Gallus gallus ISYNA1 Inositol-3-phosphate synthase [A0A3Q2TZT0]

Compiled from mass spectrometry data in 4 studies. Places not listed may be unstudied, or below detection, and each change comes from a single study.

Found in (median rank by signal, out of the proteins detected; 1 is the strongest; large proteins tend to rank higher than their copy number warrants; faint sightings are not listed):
brain  no. 600 of 6300 (1 study)
chondrogenic micromass culture  no. 740 of 5900 (1 study)
midbrain  no. 1000 of 5800 (1 study)
liver  no. 2700 of 5300 (1 study)

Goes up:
chondrogenic micromass cultures from chicken embryonic limb bud chondroprogenitor cells; day 6 vs day 1 of chondrogenic culture: 1.7× (n=3)

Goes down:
chondrogenic micromass cultures from chicken embryonic limb bud chondroprogenitor cells; day 15 vs day 1 of chondrogenic culture: 6.3× (n=3)